**Bend3 BEN domain-containing protein 3 in Mus musculus**

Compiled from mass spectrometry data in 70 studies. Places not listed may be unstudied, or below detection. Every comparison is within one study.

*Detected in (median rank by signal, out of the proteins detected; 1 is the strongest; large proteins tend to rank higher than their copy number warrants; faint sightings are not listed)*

• B cells: #1800 of 7500 (1 study)
• Hepa 1-6 cells: #2400 of 7800 (1 study)
• activated CD4+ T cells: #2000 of 4800 (1 study)
• blastocyst: #2100 of 4400 (3 studies, 1900 to 2200)
• retinal progenitor cells: #2300 of 4700 (1 study)
• embryo: #2500 of 5700 (1 study)
• pluripotent stem cells: #3000 of 7000 (1 study)
• E0771 cells: #3000 of 6000 (1 study)
• gastruloids: #2800 of 5000 (1 study)
• bone marrow inflammatory monocytes: #3400 of 6700 (1 study)
• embryonic stem cells: #3100 of 5100 (14 studies, middle half 2500 to 3200)
• head: #3400 of 5800 (1 study)
• CD8+ T cells: #3900 of 7300 (2 studies, 3700 to 4100)
• MH22a cells: #3600 of 6300 (1 study)
• activated B cells: #4000 of 7800 (2 studies, 4000 to 4100)
• cortical GFP-negative cells: #3100 of 4700 (1 study)
• ML-1 cells: #3800 of 7000 (1 study)
• posterior presomitic mesoderm: #4100 of 7400 (1 study)
• BV-2 cells: #3700 of 6100 (2 studies)
• hepatoma cells: #4500 of 8600 (1 study)
• blood progenitor cells: #4400 of 8300 (1 study)
• somites: #4300 of 7500 (1 study)
• MIN6 cells: #4600 of 8300 (1 study)
• anterior presomitic mesoderm: #4400 of 7500 (1 study)
• Neuro-2a cells: #4400 of 7200 (2 studies, 4100 to 4600)
• Th2 cells: #4400 of 7200 (1 study)
• primary myoblasts: #4200 of 6000 (1 study)
• lymph node T cells: #4800 of 7000 (1 study)
• B16-F10 cells: #4900 of 7400 (1 study)
• glomeruli: #6700 of 9700 (1 study)

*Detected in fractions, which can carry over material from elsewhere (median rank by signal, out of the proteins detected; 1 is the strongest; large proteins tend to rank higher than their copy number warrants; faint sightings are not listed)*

• pluripotent stem cells, chromatin: #780 of 5600 (1 study)
• embryonic stem cells, chromatin: #800 of 4200 (3 studies, 600 to 1300)
• embryonic stem cells, nuclear extract: #720 of 3200 (2 studies, 590 to 850)
• iKras PDAC cells, RNA-bound proteins (OOPS interface): #700 of 2600 (1 study)
• embryonic stem cells, nucleus: #1200 of 5400 (2 studies, 1100 to 1300)

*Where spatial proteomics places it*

• nuclear chromatin: E14TG2a cells
• chromatin: E14TG2a cells

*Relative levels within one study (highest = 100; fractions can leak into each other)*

• blastocyst 100, 8-cell embryo 59, morula 44, 4-cell embryo 11, down to late 2-cell embryo 6
• fractions of neural stem cells: nucleus 100, whole 22, cytosol 7

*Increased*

• 8-cell embryo vs 4-cell embryo — mouse oocytes and preimplantation embryos — 5.2× (n=3)
• LPS + IL-4 stimulation vs naive — primary B cells from mouse lymph nodes, activated in culture — quantified only in LPS + IL-4 (n=3)
• anti-CD40 (40 h) vs naive — B cells purified from lymph nodes of adult C57BL/6 mice — 5.7× (n=3)
• anti-CD40 + IL-4 (40 h) vs naive — B cells purified from lymph nodes of adult C57BL/6 mice — 12× (n=3)
• anti-IgM (40 h) vs naive — B cells purified from lymph nodes of adult C57BL/6 mice — 21× (n=3)
• anti-IgM + anti-CD40 (40 h) vs naive — B cells purified from lymph nodes of adult C57BL/6 mice — 23× (n=3); this study has 2 more such comparisons
• blastocyst vs full-grown oocyte — blastocysts from C57BL/6J female x PWK/PhJ male mice, cultured in vitro from 8-cell embryos vs full-grown oocytes of C57BL/6J female mice — quantified only in Blastocyst (n=2)
• CD3/CD28 activation for 48 h vs non-stimulated, empty vector — primary CD4+ T cells from mice transduced with an empty vector — 1.6× (n=4)
• CD3/CD28 stimulation for 48 h vs not stimulated, Foxk1 knockout — CD8+ T cells from wild-type mice — 2.4× (n=4)
• wild-type C. rodentium-attached cells (6 dpi) vs uninfected — EpCAM+ colonic epithelial cells sorted from distal colon of C57BL/6 mice — 2.2× (n=3)
• CRM12 C. rodentium-attached cells (6 dpi) vs uninfected — EpCAM+ colonic epithelial cells sorted from distal colon of C57BL/6 mice — 2× (n=3)
• CYLD-deficient vs wild-type, day 4 of reprogramming — mouse embryonic fibroblasts and early iPSC colonies during reprogramming with Yamanaka factors — 2× (n=3)
• 24 h of epiblast-like cell induction vs untreated — mouse embryonic stem cells (E14TG2a) differentiated towards epiblast-like cells — 2.5× (n=4)
• 48 h of epiblast-like cell induction vs untreated — mouse embryonic stem cells (E14TG2a) differentiated towards epiblast-like cells — 4.7× (n=4)
• 72 h of epiblast-like cell induction vs untreated — mouse embryonic stem cells (E14TG2a) differentiated towards epiblast-like cells — 5× (n=4)
• epiblast-like stem cells (72 h) vs 2iL ground state — mouse E14Tg2a embryonic stem cells — 2.5× (n=3)
• 2iL to serum/LIF for 3 days vs 2iL — mouse E14Tg2a embryonic stem cells — 2.2× (n=3)
• epiblast-like cells (48 h differentiation) vs naive embryonic stem cells, both wild type — epiblast-like cells differentiated for 48 h from mouse J1 embryonic stem cells vs naive mouse J1 embryonic stem cells cultured in 2i/LIF — 1.7× (n=3)
• 48 h vs 0 h — mouse embryonic stem cell-derived gastruloids — 1.9× (n=3)
• 72 h vs 0 h — mouse embryonic stem cell-derived gastruloids — 2.5× (n=3)
• 96 h vs 0 h — mouse embryonic stem cell-derived gastruloids — 1.8× (n=3)
• late 2-cell embryo vs late 1-cell embryo — mouse oocytes and preimplantation embryos — quantified only in late 2-cell (n=3)

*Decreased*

• Myc knockout vs control — splenic follicular B cells from mice, sorted and activated in culture with anti-IgM and IL-4 for 24 h — 1.9× (n=3)
• MYCi361 vs untreated, both activated — primary B cells from mouse lymph nodes — 1.6× (n=3)
• midostaurin (100 nM, 24 h) vs untreated — subcellular fractions of mouse Ba/F3 cells expressing FLT3-ITD in the juxtamembrane domain — 2.4× (n=3)
• mTOR inhibitor (5 days) vs normal E4.5 — single pre-implantation mouse embryos — 1.5× (n=4)
• zygotene vs leptotene spermatocytes — sorted male germ cells from mouse testis — 2.5× (n=3)
• 4 weeks vs 1 week of age — spleen of C57BL/6J mice — 1.8× (n=10)

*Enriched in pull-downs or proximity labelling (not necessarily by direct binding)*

• Mta2-GFP pull-down vs untagged control pull-down — anti-GFP pull-downs from nuclear extracts of mouse E14 embryonic stem cells — quantified only in Mta2 bait (n=3, technical repeats)
• Mta2-GFP pull-down vs untagged control pull-down, both after Mbd3 deletion — anti-GFP pull-downs from nuclear extracts of mouse E14 embryonic stem cells — quantified only in Mta2 bait Mbd3 deleted (n=3, technical repeats)
• Mta3-FLAG pull-down vs untagged control pull-down — anti-FLAG pull-downs from nuclear extracts of mouse E14 embryonic stem cells — quantified only in Mta3 bait (n=3, technical repeats)
• BirA*-LSD1 pull-down vs BirA*-NLS, retinoic acid for 66 h — streptavidin pull-downs from mouse embryonic stem cells stably expressing BirA* fusion proteins — 2.3× (n=4)
• H3K9me3-targeted ProtA-Turbo vs IgG-targeted control, in Suv39h wild-type cells — streptavidin pull-downs after antibody-targeted ProtA-Turbo biotinylation in mouse embryonic stem cells — 6.4× (n=2)
• biotin-MBD2a pull-down vs control pull-down — streptavidin pull-downs from nuclear extracts of mouse embryonic stem cells — 210× (n=3)
• Flag-SUZ12-L pull-down vs untagged Suz12 knockout — anti-FLAG pull-downs from nuclear extracts of mouse embryonic stem cells — quantified only in SUZ12-L rescue (n=3)
• MBD3-3xFLAG pull-down vs untagged control pull-down — anti-FLAG pull-downs from nuclear extract of mouse epiblast stem cells — quantified only in MBD3-FLAG (n=3)
• biotin-labelled p300 proximity pull-down vs no-biotin control — streptavidin pull-downs from mouse gastruloids expressing a p300 proximity-labelling fusion — 4.5× (n=3)
• POLE3-TurboID pull-down vs control — streptavidin pull-downs of biotinylated proteins from S-phase synchronized mouse NIH3T3 cells — 6.8× (n=2)

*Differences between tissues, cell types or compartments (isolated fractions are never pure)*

• nuclear extract vs cytosolic fraction — fractions of E14 mouse embryonic stem cells — quantified only in Nuclear extract (n=2)
• nucleus vs whole cell input — mouse neural stem cells — 4.5× higher (n=4)
• nucleus vs cytosol — mouse neural stem cells — 13× higher (n=4)

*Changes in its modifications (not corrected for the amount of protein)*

• S385 phosphorylation (Q6PAL0): 24 h of epiblast-like cell induction vs untreated — mouse embryonic stem cells (E14TG2a) differentiated towards epiblast-like cells — 5.2× higher (n=4)
• S486 phosphorylation (UID15269): 1 Gy X-rays vs unirradiated, 4 h after irradiation — mouse IB10 embryonic stem cells — 1.5× higher (n=6)
• S498 phosphorylation (Q6PAL0): 72 h of epiblast-like cell induction vs untreated — mouse embryonic stem cells (E14TG2a) differentiated towards epiblast-like cells — 3.2× higher (n=4)
• S500 phosphorylation (Q6PAL0): MEK inhibitor vs DMSO — mouse Ba/F3 pro-B cells expressing JAK2 V617F — 1.6× higher (n=4)
• S500 phosphorylation (Q6PAL0): 72 h of epiblast-like cell induction vs untreated — mouse embryonic stem cells (E14TG2a) differentiated towards epiblast-like cells — 2.9× higher (n=4)